Human inner versus outer foreskin tissue proteins

Foreskins removed at medical male circumcision were divided into the inner surface, which faces the glans and is less keratinized, and the outer skin surface, and each was analysed separately. Men with and without an asymptomatic urethral sexually transmitted infection are combined on both sides, so the comparison reflects the two foreskin surfaces rather than infection status.

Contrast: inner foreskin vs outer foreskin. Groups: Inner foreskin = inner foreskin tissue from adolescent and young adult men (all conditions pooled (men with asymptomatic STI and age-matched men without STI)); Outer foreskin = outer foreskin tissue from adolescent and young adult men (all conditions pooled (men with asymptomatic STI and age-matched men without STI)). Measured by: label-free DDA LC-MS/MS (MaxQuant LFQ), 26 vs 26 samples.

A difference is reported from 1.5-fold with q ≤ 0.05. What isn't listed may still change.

Of 630 proteins tested, 2 were higher and 7 lower in “Inner foreskin” than in “Outer foreskin”.

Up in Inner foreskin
S100A9 (Protein S100-A9): 3.1×, 22/26 agree; CSRP2 (Cysteine and glycine-rich protein 2): 1.7×, 19/22 agree.

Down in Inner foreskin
SYNM (Synemin): 2.4×, 20/25 agree; KRT2 (Keratin, type II cytoskeletal 2 epidermal): 2.2×, 12/13 agree; SORBS1 (Sorbin and SH3 domain-containing protein 1): 1.8×, 23/26 agree; SMTN (Smoothelin): 1.7×, 19/23 agree; LUM (Lumican): 1.7×, 22/26 agree; TPPP3 (Tubulin polymerization-promoting protein family member 3): 1.7×, 21/26 agree; TNXB: 1.6×, 19/21 agree.

Keratin 2, a marker of the upper layers of thick, heavily keratinized epidermis, is lower in inner foreskin, consistent with its thinner cornified layer, while the neutrophil and epithelial alarmin S100-A9 is higher. Several smooth-muscle and dermal proteins (synemin, smoothelin, sorbin, lumican, tenascin-X) are lower in inner foreskin; these may partly reflect how much dartos muscle and dermis each dissected piece contained.